PAK2 (Non-specific serine/threonine protein kinase) in Chlorocebus sabaeus [A0A0D9R8H5]

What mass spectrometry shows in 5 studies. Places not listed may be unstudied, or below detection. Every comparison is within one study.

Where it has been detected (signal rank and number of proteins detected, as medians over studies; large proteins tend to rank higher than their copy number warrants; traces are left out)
Vero E6 cells (Chlorocebus sabaeus with Severe acute respiratory syndrome coronavirus 2) — rank 540 of 4300 (4 studies, 340 to 1800)
COS-7 cells — rank 1200 of 7900 (1 study)
Vero E6 cells — rank 1500 of 5100 (2 studies, 390 to 2700)